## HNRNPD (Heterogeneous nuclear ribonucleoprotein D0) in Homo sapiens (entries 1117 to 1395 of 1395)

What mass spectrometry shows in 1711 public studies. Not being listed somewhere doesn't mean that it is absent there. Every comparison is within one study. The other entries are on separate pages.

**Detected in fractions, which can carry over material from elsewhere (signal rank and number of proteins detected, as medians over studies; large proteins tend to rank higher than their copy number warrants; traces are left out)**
HEK293 cells, cytosol  rank 330 of 2200 (2 studies, 200 to 450)
HaCaT cells, culture medium  rank 240 of 1200 (2 studies, 190 to 300)
LAPC-4 cells, extracellular vesicles  rank 530 of 5600 (1 study)
SK-N-AS cells, plasma membrane  rank 460 of 4400 (1 study)
L363 cells, cell surface  rank 380 of 3000 (1 study)
MOLM-14 cells, extracellular vesicles  rank 380 of 2800 (1 study)
BJ fibroblasts, protein aggregates  rank 280 of 1500 (1 study)
SH-SY5Y cells, plasma membrane  rank 490 of 4600 (1 study)
A549 cells, early endosomes (Homo sapiens with Influenza A virus)  rank 620 of 7400 (1 study)
Jurkat cells, extracellular vesicles  rank 400 of 3100 (2 studies, 260 to 540)
angular gyrus, sarkosyl-insoluble fraction  rank 620 of 7500 (1 study)
BxPC-3 cells, culture medium  rank 360 of 2600 (1 study)
SUIT-2 cells, culture medium  rank 310 of 1900 (1 study)
MM.1S cells, cell surface  rank 390 of 2900 (1 study)
vascular smooth muscle cells, extracellular vesicles  rank 460 of 3900 (1 study)
aorta, whole extract  rank 330 of 2000 (1 study)
liver, RIPA-insoluble fraction  rank 300 of 1600 (1 study)
neuroblastoma xenograft, plasma membrane  rank 500 of 4300 (1 study)
MCF-7 cells, extracellular vesicles  rank 370 of 2400 (2 studies, 200 to 540)
HCC4006 cells, culture medium  rank 220 of 850 (1 study)
HEK293T cells, microsomes  rank 620 of 6400 (1 study)
NBL-S cells, plasma membrane  rank 540 of 4800 (1 study)
HPDE cells, culture medium  rank 350 of 2000 (1 study)
SK-N-BE(2)-C cells, plasma membrane  rank 560 of 4900 (1 study)
stem cells from human exfoliated deciduous teeth, culture medium  rank 370 of 2100 (1 study)
skin, cellular extract  rank 310 of 1500 (1 study)
HEK293 cells, mitochondria  rank 470 of 3400 (5 studies, 160 to 910)
K562 cells, lysosomal insoluble fraction  rank 490 of 3600 (1 study)
MDA-MB-231 cells, sheddome supernatant  rank 370 of 2100 (1 study)
myeloma plasma cells, cell surface  rank 370 of 2000 (1 study)
substantia nigra, neuromelanin granules  rank 350 of 1800 (1 study)
blood plasma, extracellular vesicles  rank 260 of 930 (1 study)
NLF cells, plasma membrane  rank 560 of 4300 (1 study)
KE-37 cells, centrosomes  rank 470 of 3000 (1 study)
amniotic epithelial cells, culture medium  rank 260 of 890 (1 study)
EBV B lymphoblastoid cells, cell surface  rank 450 of 2700 (1 study)
REH cells, cell surface  rank 420 of 2300 (1 study)
frontal cortex, aggregate-depleted supernatant  rank 340 of 1500 (1 study)
HCT116 cells, cytoplasm  rank 480 of 3000 (2 studies, 230 to 730)
brain microvessels, microvessels  rank 360 of 1600 (1 study)
iPSC-derived cardiomyocytes, culture medium  rank 350 of 1500 (1 study)
cingulate gyrus, sarkosyl-insoluble fraction  rank 300 of 1100 (1 study)
ASC52telo cells, extracellular vesicles  rank 560 of 3700 (1 study)
HEK293T cells, mitochondria  rank 490 of 2800 (2 studies, 480 to 500)
A549 cells, late endosomes (Homo sapiens with Influenza A virus)  rank 800 of 7200 (1 study)
HEK293 cells, polysome fractions 11-20  rank 450 of 2300 (1 study)
TOM-1 cells, cell surface  rank 460 of 2300 (1 study)
blood plasma, depleted of abundant proteins  rank 450 of 2200 (1 study)
BV-173 cells, cell surface  rank 500 of 2500 (1 study)
iPSC-derived astrocytes, extracellular vesicles (Homo sapiens with JC polyomavirus)  rank 600 of 3600 (1 study)
bone marrow mesenchymal stromal cells, culture medium  rank 440 of 1900 (1 study)
NCI-H358 cells in decellularized lung scaffold, extracellular matrix extract (Homo sapiens with Rattus norvegicus)  rank 540 of 3000 (1 study)
RL95-2 cells, extracellular vesicles  rank 380 of 1400 (1 study)
SUP-B15 cells, cell surface  rank 490 of 2300 (1 study)
BEL-1 cells, cell surface  rank 490 of 2300 (1 study)
HIPEC cells, extracellular vesicles (Homo sapiens with Human betaherpesvirus 5)  rank 480 of 2300 (1 study)
cancer-associated fibroblasts, culture medium  rank 650 of 4100 (1 study)
brain, sarkosyl-insoluble fraction  rank 520 of 2500 (1 study)
DiFi cells, extracellular nanoparticles  rank 380 of 1300 (1 study)
Kelly cells, plasma membrane  rank 610 of 3400 (1 study)
HBEC34-KT cells, culture medium  rank 390 of 1400 (1 study)
NB-EBC1 cells, plasma membrane  rank 750 of 5000 (1 study)
fetal cortex cerebroids, insoluble extracellular matrix fraction  rank 540 of 2500 (1 study)
cerebral cortex, microvessels  rank 840 of 6100 (1 study)
IMR-90 cells, lysosomes  rank 390 of 1300 (1 study)
lung, soluble fraction  rank 520 of 2300 (1 study)
adipocytes, mitochondria  rank 490 of 2000 (1 study)
white matter, extracellular vesicles  rank 650 of 3500 (1 study)
MDA-MB-231 cells, extracellular vesicles  rank 490 of 1900 (3 studies, 480 to 510)
keratinocytes, culture medium  rank 470 of 1600 (1 study)
RPMI 8226 cells, cell surface  rank 620 of 2900 (2 studies, 570 to 670)
MIA PaCa-2 cells, soluble fraction  rank 520 of 2000 (1 study)
iPSC-derived astrocytes, extracellular vesicles  rank 710 of 3600 (1 study)
ARH-77 cells, cell surface  rank 590 of 2500 (1 study)
liver, RIPA-soluble fraction  rank 560 of 2200 (1 study)
SEM cells, cell surface  rank 580 of 2400 (1 study)
AMO-1 cells, cell surface  rank 620 of 2600 (3 studies, 470 to 780)
PC-3 cells, membranes  rank 830 of 4600 (1 study)
pancreatic stellate cells, culture medium  rank 570 of 2100 (1 study)
HCT116 cells, mitochondria  rank 650 of 2700 (1 study)
IMR-90 cells, soluble fraction  rank 1100 of 7100 (1 study)
HIPEC cells, extracellular vesicles  rank 600 of 2200 (1 study)
Huh7 cells, cytoplasm  rank 970 of 5700 (1 study)
retinal pigment epithelium, mitochondria-enriched fraction  rank 830 of 4100 (1 study)
U2OS cells, mitochondria  rank 590 of 2100 (1 study)
mesenchymal stromal cells, extracellular vesicles  rank 620 of 2200 (1 study)
fibroblasts, mitochondria-enriched membranes  rank 740 of 3100 (1 study)
IMR-90 cells, insoluble fraction  rank 1200 of 7300 (1 study)
liver, low-speed pellet  rank 830 of 3600 (1 study)
cerebral cortex, synaptoneurosomes  rank 1000 of 5400 (1 study)
IMR-5 cells, plasma membrane  rank 940 of 4500 (1 study)
HEK293T cells, lysosomes  rank 780 of 2700 (1 study)
liver, microsomes  rank 930 of 3800 (1 study)
fibroblasts, organelles  rank 1300 of 6700 (1 study)
iPSC-derived motor neurons, synaptosomes  rank 960 of 3300 (1 study)
spinal cord, synaptoneurosomes  rank 1300 of 5500 (1 study)
metastatic melanoma tissue, extracellular vesicles  rank 1400 of 6000 (1 study)
fibroblasts, organelles (Homo sapiens with Murine respirovirus)  rank 1700 of 6700 (1 study)

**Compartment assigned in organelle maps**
nucleus  U2OS cells, NCI-H1975 cells, NCI-H2009 cells, MRC-5 cells, HEK293 cells, HCT116 cells, CFBE41o- cells
high-density nucleosol, including ribosome  HCC827 cells, MCF7 cells, NCI-H322 cells, U251 cells

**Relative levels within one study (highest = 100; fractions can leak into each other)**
haematopoietic and lymphoid cancer cell lines 100, autonomic ganglia cancer cell lines 78, urinary tract cancer cells 56, bone cancer cell lines 51, down to thyroid cancer cells 21
Kupffer cells 100, liver sinusoidal endothelial cells 65, hepatic stellate cells 60, hepatocytes 34
embryoid bodies 100, induced pluripotent stem cells 90, foreskin fibroblasts 54
embryoid bodies 100, embryonic stem cells 90, foreskin fibroblasts 55
embryoid bodies 100, embryonic stem cells 95, foreskin fibroblasts 52
RS4;11 cells cell surface 100, REH cells cell surface 61, EBV B lymphoblastoid cells cell surface 57, SUP-B15 cells cell surface 45, down to KOPN-8 cells cell surface 21
EOL-1 cells 100, SET-2 cells 80, SKM-1 cells 79, MM6 cells 77, down to KG-1 cells 39
RPMI-7951 cells 100, A375 cells 82, SK-MEL-1 cells 69, SH-4 cells 66, down to SK-MEL-3 cells 27
KARPAS-45 cells 100, COG-LL-402h cells 97, RPMI-8402 cells 96, COG-LL-319h cells 89, down to Kasumi-10 cells 37
SU.86.86 cells 100, KYSE-270 cells 53, TT cells 47, COR-L24 cells 41
MIA PaCa-2 cells 100, PL45 cells 94, AsPC-1 cells 73, Hs 766T cells 46
embryonic stem cells 100, 2102Ep cells 80, foreskin fibroblasts 48
cerebral cortex 100, striatum 90, lateral ganglionic eminence 83, medial ganglionic eminence 77, down to spinal cord 35
induced pluripotent stem cells 100, iPSC-derived endothelial cells 40, HUVEC 37
fractions of trophectoderm stem cells: nanovesicles 100, whole 64, extracellular vesicles 6
K562 cells 100, Jurkat cells 90, BLM cells 75, SK-MEL-147 cells 73, down to NCI-H2030 cells 41
H929 cells extracellular vesicles 100, MM.1S cells extracellular vesicles 62, U266 cells extracellular vesicles 12
SW1990 cells 100, Panc 10.05 cells 77, PANC-1 cells 65, AsPC-1 cells 62, down to MIA PaCa-2 cells 44
PH5CM-LTb1 cells 100, PH5CH-LTm cells 99, Hep3B cells 75, PH5CH cells 75, down to HuH-1 cells 42
astrocytes membranes 100, GIN8 cells membranes 77, GIN31 cells membranes 64, GIN28 cells membranes 42
fractions of neural stem cells: nucleus 100, cytosol 43, whole 40
fractions of HEK293T cells: microsomes 100, whole 64, REEP5-positive ER membrane vesicles 28
fractions of HEK293T cells: microsomes 100, whole 55, SEC61b-positive ER membrane vesicles 33
fractions of aorta: heparin cation exchange peak 100, whole extract 24, anion exchange late peak 8
fractions of MDA-MB-231 cells: small extracellular vesicles 100, blebbisomes 81, large extracellular vesicles 72, motile vesicles 33

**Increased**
PeS-9 (4 µM, 48 h) vs DMSO vehicle — human 22Rv1 prostate cancer cells — 1.5-fold (n=3)
SARS-CoV-2 infection vs mock — primary human brain astrocytes cultured from healthy cortical tissue — 1.4-fold (n=3)
HIV-1 and SARS-CoV-2 co-infection vs mock — primary human brain astrocytes cultured from healthy cortical tissue — 1.6-fold (n=3)
7 days storage vs immediate processing, citrate tube — large extracellular vesicles isolated from blood plasma of healthy adults — 95-fold (n=3)
triple-negative breast tumor vs matched adjacent non-tumor tissue — surgically resected breast tissue from patients with triple-negative breast cancer — 1.8-fold (n=9)
colon tumour vs non-tumour mucosa — extracellular vesicles isolated from the interstitium of human colon tissue — 2.4-fold (n=10)
interferon gamma (600 ng/ml, 48 h) vs DMSO vehicle control — colorectal cancer patient-derived organoid cells expanded in culture — 1.4-fold (n=3)
Barrett's esophagus vs normal esophagus — esophageal biopsies from humans — 1.6-fold (n=5)
eosinophilic esophagitis vs healthy control — esophageal epithelial biopsies from adults — 1.5-fold (n=10)
10 µM tebufenpyrad vs DMSO solvent control, 24 h — culture medium of differentiated human HepaRG cells — 1.6-fold (n=3)
HNF4A DNA-binding domain deletion vs wild type, at day 9 — hepatic progenitor cells (day 9 of differentiation) derived from human embryonic stem cells — 1.6-fold (n=4)
simvastatin (25 µM, 48 h) vs vehicle control — human HepG2 cells — 2.2-fold (n=3, technical repeats)
poliovirus (4 h) vs mock — polysomes isolated from human Huh7 cells — 1.9-fold (n=3)
day 12 vs day 0 of neuronal differentiation — H9 human embryonic stem cells differentiating into induced neurons by NGN2 induction — 1.4-fold (n=2)
iPSC 201B7 vs parental dermal fibroblasts — human induced pluripotent stem cells 201B7 vs human dermal fibroblasts HDF1388 in culture — 4-fold (n=3)
aneurysm tissue without thrombus vs control aorta — infrarenal abdominal aorta tissue from human adults — 1.9-fold (n=5)
JC polyomavirus infection (day 14) vs mock infection — small extracellular vesicles from the supernatant of human iPSC-derived astrocytes — 2.1-fold (n=4)
JC polyomavirus infection (day 21) vs mock infection — small extracellular vesicles from the supernatant of human iPSC-derived astrocytes — 3-fold (n=4)
JC polyomavirus infection (day 28) vs mock infection — small extracellular vesicles from the supernatant of human iPSC-derived astrocytes — 4.3-fold (n=4)
TNFα and IL-1β stimulation (14 days) vs unstimulated — small extracellular vesicles from the supernatant of human iPSC-derived astrocytes — 2.9-fold (n=5)
day 7 of differentiation vs day 0 iPSCs — human Ff-I01 iPSCs differentiated into hepatocyte-like cells in 2D culture — 1.6-fold (n=3)
day 9 of differentiation vs day 0 iPSCs — human Ff-I01 iPSCs differentiated into hepatocyte-like cells in 2D culture — 1.4-fold (n=3)
hepatocellular carcinoma vs intrahepatic cholangiocarcinoma on normal liver — fresh-frozen tumour tissue from patients with liver or bile duct cancers — 1.6-fold (n=6)
lymphocyte-rich hepatocellular carcinoma vs adjacent normal tissue — formalin-fixed paraffin-embedded liver tissue from patients with hepatocellular carcinoma — 1.9-fold (n=13)
lung adenocarcinoma vs matched adjacent normal lung — surgically resected lung tissue from lung adenocarcinoma patients — 1.7-fold (n=22)
long-term estrogen-deprived (LTED) vs parental, both serum-starved and unstimulated — human MCF7 breast cancer cells — 1.5-fold (n=3)
100 nM crenolanib vs DMSO control — extracellular vesicles secreted by human MOLM-14 acute myeloid leukemia cells — 1.6-fold (n=3)
10 nM crenolanib plus 50 nM HPI-1 vs DMSO control — extracellular vesicles secreted by human MOLM-14 acute myeloid leukemia cells — 1.5-fold (n=3)
day 21 neural stem cells vs day 0 iPSCs — 3D neural stem cell spheroids derived from human SBAD2 iPSCs by neural induction vs human SBAD2 induced pluripotent stem cells — 1.6-fold (n=5)
pancreatoblastoma vs normal — formalin-fixed paraffin-embedded pancreas tissue from people — 2.2-fold (n=9)
synovial sarcoma vs undifferentiated pleomorphic sarcoma — formalin-fixed paraffin-embedded soft tissue sarcoma tumours from patients — 2.5-fold (n=8)
primary ciliary dyskinesia vs cystic fibrosis before therapy — sputum of adults and adolescents — 1.6-fold (n=29)
SW620 vs SW480 cells — human SW620 colorectal adenocarcinoma cells vs human SW480 colorectal adenocarcinoma cells — 1.3-fold (n=3)
TNF plus Smac mimetic plus IDN-6556 (7 h) vs untreated — culture supernatant of human U937 cells — 1.7-fold (n=4)

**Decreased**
dBET6-resistant vs parental — human A1847 ovarian cancer cells — 1.5-fold (n=4)
actinomycin D + nutlin-3a vs untreated — human A549 lung carcinoma cells (lysate) — 1.6-fold (n=3)
EBV infection (4 days) vs uninfected — primary B cells isolated from human peripheral blood and cultured — 1.8-fold (n=3)
EBV infection (7 days) vs uninfected — primary B cells isolated from human peripheral blood and cultured — 1.9-fold (n=3)
EBV infection (14 days) vs uninfected — primary B cells isolated from human peripheral blood and cultured — 1.8-fold (n=3)
EBV infection (28 days) vs uninfected — primary B cells isolated from human peripheral blood and cultured — 1.5-fold (n=3)
adipogenic differentiation (14 days) vs undifferentiated — human bone marrow-derived mesenchymal stromal cells expanded in culture — 1.6-fold (n=5)
90 days of differentiation vs undifferentiated stem cells — human neocortex-derived neuroepithelial stem cell cultures — 1.6-fold (n=3)
3D bioreactor vs 2D plate culture, supermeres — conditioned medium of human DiFi colorectal cancer cells — 2.4-fold (n=3)
gefitinib-resistant HCC827/GR vs parental HCC827 — human HCC827 lung adenocarcinoma cells — 1.5-fold (n=3)
BRG1 knockout after 8 months vs early time point — human HCT116 colorectal cancer cells — 1.3-fold (n=2)
Httex1 72Q vs Httex1 16Q — urea-soluble insoluble fraction of human HEK293 cells transfected with huntingtin exon 1 constructs — 2-fold (n=3)
POMGNT1 knockout vs wild type — human HEK293T cells — 1.7-fold (n=5)
MG132 vs DMSO in complete medium — human HEK293T cells — 1.6-fold (n=4)
MG132 vs DMSO in cysteine-free medium — human HEK293T cells — 2-fold (n=4)
day 12 of hepatogenic differentiation vs day 0 undifferentiated — human induced pluripotent stem cells undergoing hepatogenic differentiation — 2-fold (n=4)
day 12 of HC3X differentiation vs day 0 undifferentiated — human induced pluripotent stem cells undergoing hepatogenic differentiation — 2.3-fold (n=4)
day 20 of HC3X differentiation vs day 0 undifferentiated — human induced pluripotent stem cells undergoing hepatogenic differentiation — 1.9-fold (n=4)
ionizing radiation-induced senescence vs proliferating cells — human hTERT RPE-1 retinal pigment epithelial cells — 2.3-fold (n=4)
Ngn2-induced neurons (18 days) vs hiPSCs — human hiPSC-derived Ngn2-induced neurons vs human hiPSCs — 2.4-fold (n=2)
day 40 neurons vs undifferentiated iPSCs — human iPSC-derived NGN2-induced glial-free excitatory neurons (igNeurons) differentiated from iPSCs — 1.6-fold (n=3)
day 60 vs day 5 of maturation, cTnC D65A mutant — human iPSC-derived cardiomyocytes — 1.8-fold (n=3)
iPSC-derived endothelial cells (day 21) vs undifferentiated iPSCs — human iPSC-derived endothelial cells vs human induced pluripotent stem cells — 2.2-fold (n=3)
day 21 of differentiation vs day 0 iPSCs — human Ff-I01 iPSCs differentiated into hepatocyte-like cells in 2D culture — 1.9-fold (n=3)
MYLIP knockdown vs non-targeting control — lysosomes isolated by Lyso-IP from human K562 CRISPRi cells (total lysosomal extract) — 1.5-fold (n=3)
ATP6V1E1 knockdown vs non-targeting control — lysosomes isolated by Lyso-IP from human K562 CRISPRi cells (total lysosomal extract) — 2.7-fold (n=3)
differentiation day 3 (72 h) vs proliferating myoblasts (day -1) — immortalized human KM155C25 skeletal muscle satellite cells — 1.6-fold (n=3)
differentiation day 4 (96 h) vs proliferating myoblasts (day -1) — immortalized human KM155C25 skeletal muscle satellite cells — 1.8-fold (n=3)
severe alcohol-related hepatitis vs healthy liver — RIPA-insoluble protein fraction of human liver tissue — 1.7-fold (n=11)
M1 macrophages vs monocytes — monocyte-derived myeloid cells from healthy human blood donors vs monocytes from healthy human blood donors — 2.5-fold (n=3)
M2 macrophages vs monocytes — monocyte-derived myeloid cells from healthy human blood donors vs monocytes from healthy human blood donors — 3.1-fold (n=3)
cisplatin-resistant vs cisplatin-sensitive — human MDA-MB-231 triple-negative breast cancer cells — 1.6-fold (n=3)
cisplatin-resistant vs cisplatin-sensitive — human MDA-MB-231 triple-negative breast cancer cells — 2-fold (n=3)
palbociclib (7 days) vs DMSO, in serum-containing medium — human MDA-MB-231 breast cancer cells — 1.7-fold (n=2)
palbociclib (7 days) vs DMSO, serum-free medium for the last 24 h — human MDA-MB-231 breast cancer cells — 1.5-fold (n=3)
CPYPP (10 µM, 24 h) vs untreated — human MDA-MB-435 cells — 1.8-fold (n=2)
day 59 duct-like organoids vs day 13 pancreatic progenitors — pancreatic cells differentiated in vitro from human embryonic stem cell line HUES8 — 1.5-fold (n=3)
PC3 prostate cancer cells vs benign RWPE-1 cells, both in MEM — human PC3 prostate cancer cells vs human RWPE-1 benign prostate epithelial cells — 1.9-fold (n=3)
day 8 vs day 0 of neuronal induction, 2D culture — human ReNcell neural stem cells differentiated into neurons — 1.4-fold (n=2)
day 18 vs day 0 of neuronal induction, 2D culture — human ReNcell neural stem cells differentiated into neurons — 1.9-fold (n=2)
day 8 vs day 0 of neuronal induction, 3D culture — human ReNcell neural stem cells differentiated into neurons — 1.7-fold (n=2)
day 18 vs day 0 of neuronal induction, 3D culture — human ReNcell neural stem cells differentiated into neurons — 2.3-fold (n=2)
palbociclib 6 days vs 2 days — human RPE1 cells arrested in G1 with palbociclib — 1.3-fold (n=3)
palbociclib alone (enlarged) vs palbociclib plus Torin1 for 6 days — human RPE1 cells arrested in G1 with palbociclib — 1.5-fold (n=3)
enlarged cells vs contact-inhibited cells, both in palbociclib for 6 days — human RPE1 cells arrested in G1 with palbociclib — 1.5-fold (n=3)
6 h recovery vs no recovery after 1.75 mM formaldehyde, wild type — DNA-cross-linked proteins purified (PxP) from human RPE1 cells — 4.5-fold (n=3)
FT671 vs DMSO, undifferentiated — human SH-SY5Y neuroblastoma cells — 1.6-fold (n=3)
2 days after wounding vs 1 day after wounding — full-thickness skin biopsies from leg wounds of healthy older adults — 1.7-fold (n=14)
abrocitinib 4 weeks vs before treatment, lesional skin — skin tape strips from adults with moderate-to-severe atopic dermatitis, abrocitinib arm — 1.7-fold (n=11)
MZ1-resistant vs parental — human SUM159 breast cancer cells — 1.9-fold (n=4)
squamous cell carcinoma vs basal cell carcinoma — tumour interstitial fluid from human skin tumour biopsies — 2-fold (n=7)
U266 EVs vs MM.1s EVs — extracellular vesicles from human U266 multiple myeloma cells vs extracellular vesicles from human MM.1s multiple myeloma cells — 5.2-fold (n=3)
aging vs control — human WI-38 fibroblast cells — 1.9-fold

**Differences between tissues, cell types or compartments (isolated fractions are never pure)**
embryonal carcinoma cells vs foreskin fibroblasts — Homo sapiens — 1.6-fold higher (n=3)
primary adipocytes vs stromal vascular fraction — Homo sapiens — 1.8-fold lower (n=7)
anion exchange late peak vs protein extract — guanidine-HCl extracts of thoracic aortic aneurysm tissue from patients — 4.5-fold lower (n=3)
anion exchange early peak vs protein extract — guanidine-HCl extracts of thoracic aortic aneurysm tissue from patients — 2.9-fold lower (n=3)
CAF secretome vs colorectal cancer cell secretome — Homo sapiens culture medium — 1.6-fold lower (n=9)
nucleus vs cytosol, resting cells — Homo sapiens CD4+ T cells — 3.9-fold higher (n=3)
nucleus vs cytoplasm in mock-infected cells — Homo sapiens cultured cells — 16-fold higher (n=4)
embryonic stem cells vs foreskin fibroblasts — Homo sapiens — 1.9-fold higher (n=3)
fibroblasts vs iPSCs — Homo sapiens — 1.5-fold lower (n=3)
foreskin fibroblasts vs H9 embryonic stem cells — Homo sapiens — 1.6-fold lower (n=3)
foreskin fibroblasts vs HS980 embryonic stem cells — Homo sapiens — 1.8-fold lower (n=3)
nuclear vs cytoplasmic fraction, mock-infected — Homo sapiens foreskin fibroblasts — 7.3-fold higher (n=3)
HCT116 vs HCT15 cells, both with BSA vehicle — Homo sapiens — 1.7-fold higher (n=6)
nuclear fraction vs cytoplasmic fraction — Homo sapiens HEK293F cells — 6.2-fold higher (n=4)
microsomes vs cell lysate — human HEK293T cells expressing cleavable epitope-tagged SEC61b — 1.7-fold higher (n=3)
HLE cells vs PH5CH hepatocytes — Homo sapiens — 1.8-fold lower (n=3)
HT-29 cells vs iPSCs — Homo sapiens — 1.4-fold lower (n=3)
HUVECs vs iPSCs — Homo sapiens — 2.7-fold lower (n=3)
neurites vs somata, wild-type ZNF804A — Homo sapiens iPSC-derived cortical neurons — 2.2-fold lower (n=5)
KURAMOCHI vs NIHOVCAR3 cells — Homo sapiens — 1.5-fold lower (n=6)
CD44-negative GLAST-negative oligodendrocyte-like cells vs CD44-positive GLAST-positive astrocyte-like cells — sorted cells of the IDH1-mutant astrocytoma-derived line LGG275 after growth factor withdrawal — 1.8-fold higher (n=3)
liver sinusoidal endothelial cells vs hepatocytes — Homo sapiens — 1.7-fold higher (n=3)
MoVes vs small EVs — extracellular vesicles from human MDA-MB-231 breast cancer cells — 2.9-fold lower (n=3)
nucleus vs whole cell input — human neural stem cells — 2.4-fold higher (n=4)
nucleus vs cytosol — human neural stem cells — 2.2-fold higher (n=4)
stroma vs tumor epithelium — Homo sapiens — 1.8-fold lower (n=15)
PC3 vs 22RV1 cells, both vehicle controls in full medium — Homo sapiens — 2.3-fold lower (n=2)
RKO cells vs iPSCs — Homo sapiens — 1.4-fold lower (n=3)
skull vs vertebra — Homo sapiens — 1.6-fold lower (n=15)
tumor cell compartment vs stroma compartment, primary tumor — Homo sapiens — 2.1-fold higher (n=12)
spinal cord vs cerebral cortex — formalin-fixed paraffin-embedded mid-gestation human fetal brain tissue (14-16 gestational weeks) — 3-fold lower (n=6)
small extracellular vesicles vs cell lysate — human SW480 colorectal cancer cells — 30-fold lower (n=3)
large extracellular vesicles vs cell lysate — human SW480 colorectal cancer cells — 23-fold lower (n=3)
small membrane-bound remnants vs cell lysate — human SW480 colorectal cancer cells — 4.7-fold lower (n=3)
small extracellular vesicles vs cell lysate — human SW620 colorectal cancer cells — 19-fold lower (n=3)
large extracellular vesicles vs cell lysate — human SW620 colorectal cancer cells — 8-fold lower (n=3)
small membrane-bound remnants vs cell lysate — human SW620 colorectal cancer cells — 3.5-fold lower (n=3)
extracellular vesicles vs whole cell lysate — Homo sapiens trophectoderm stem cells — 10-fold lower (n=6)
whole adipose tissue vs stromal vascular fraction — Homo sapiens — 1.9-fold lower (n=7)

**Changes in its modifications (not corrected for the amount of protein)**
S190 phosphorylation (Q14103): MRTX1257 (24 h) vs DMSO — human MIA PaCa-2 pancreatic cancer cells — 1.5-fold higher (n=4)
S190 phosphorylation (Q14103): USP7 inhibitor (2 h) vs untreated — human retinal pigment epithelial cells — 1.4-fold higher (n=3)
S190 phosphorylation (Q14103): USP7 inhibitor (4 h) vs untreated — human retinal pigment epithelial cells — 2.1-fold higher (n=2)
S190 phosphorylation (Q14103): DYRK1B-SFB overexpression (doxycycline, 36 h) vs DYRK1B control line — human RPE1 epithelial cells — 1.5-fold higher (n=2)
S80 phosphorylation (Q14103): SARS-CoV-2 infection (24 h) vs mock — human A549-ACE2 cells — 1.7-fold higher (n=3)
S80 phosphorylation (Q14103): Salmonella infection (30 min) vs uninfected — human HCT116 cells — 2.1-fold higher (n=3)
S80 phosphorylation (Q14103): USP7 inhibitor (4 h) vs untreated — human retinal pigment epithelial cells — 1.4-fold lower (n=2)
S80 phosphorylation (Q14103): DYRK1B-SFB overexpression (doxycycline, 36 h) vs DYRK1B control line — human RPE1 epithelial cells — 1.3-fold lower (n=2)
S80 phosphorylation (Q14103): LB-100 (4 µM, 12 h) vs untreated — human SW-480 colorectal adenocarcinoma cells — 1.7-fold lower (n=4)
S82 phosphorylation (Q14103): CT45 siRNA vs control siRNA, carboplatin — human 59M ovarian cancer cells — 3-fold higher (n=4)
S82 phosphorylation (Q14103): hydrocortisone (2.75 µM, 48 h) vs vehicle — human H1944 lung adenocarcinoma cells grown after hormone deprivation — 49-fold lower (n=3)
S82 phosphorylation (Q14103): okadaic acid vs untreated — human retinal pigment epithelial cells — 1.4-fold lower (n=3)
S82 phosphorylation (Q14103): 2 µM rosiglitazone vs solvent control — differentiated human SGBS adipocytes at day 12 — 1.8-fold lower (n=4)
S82 phosphorylation (Q14103): additional 10% serum (10 min) vs untreated — human SU-DHL-4 cells — 5.9-fold higher (n=4)
S83 phosphorylation (Q14103): 30 min anti-IgM stimulation vs unstimulated, both with DMSO solvent — human BL-2 Burkitt lymphoma cells — 1.5-fold lower (n=2)
S83 phosphorylation (Q14103): calcium ionophore-derived EVs (30 min) vs PBS — human HMEC-1 microvascular endothelial cells — 1.6-fold higher (n=3)
S83 phosphorylation (Q14103): activation for 6 h vs unstimulated — human Jurkat T cells — 3-fold lower (n=3)
S83 phosphorylation (Q14103): USP7 inhibitor (4 h) vs untreated — human retinal pigment epithelial cells — 1.3-fold lower (n=2)
S83 phosphorylation (Q14103): 2 µM rosiglitazone vs solvent control — differentiated human SGBS adipocytes at day 12 — 1.8-fold lower (n=4)
S83 phosphorylation (Q14103): 4 days vs 0 min of differentiation — human pluripotent stem cells differentiating into cerebral organoids — 1.4-fold higher (n=4)
S83 phosphorylation (Q14103): 8 days vs 0 min of differentiation — human pluripotent stem cells differentiating into cerebral organoids — 1.5-fold higher (n=4)
S87 phosphorylation (Q14103): SCF (8 min) vs untreated — human skin-derived mast cells cultured from skin — quantified only in SCF 8 min (n=3)
S87 phosphorylation (Q14103): hypoxia and glucose deprivation vs normoxia and glucose-replete — human T24 bladder cancer cells — 1.9-fold lower (n=3)
T127 phosphorylation (Q14103): 10% serum (10 min) vs untreated — human cardiac myocytes (HCM) in culture — 2.3-fold lower (n=4)
T127 phosphorylation (Q14103): glucagon vs vehicle — human hepatocellular carcinoma cells, phosphopeptide-enriched — quantified only in glucagon (n=4)
T127 phosphorylation (Q14103): vvDD-IL2 vaccinia virus infection vs mock — human PANC-1 pancreatic carcinoma cells — 1.4-fold lower (n=4)
T193 phosphorylation (Q14103): activation for 18 h vs unstimulated — human Jurkat T cells — 1.6-fold higher (n=3)
Y116 and/or S118 phosphorylation (Q14103): advanced heart failure vs non-failing control — left ventricle myocardium of adult humans — 4.5-fold lower (n=8)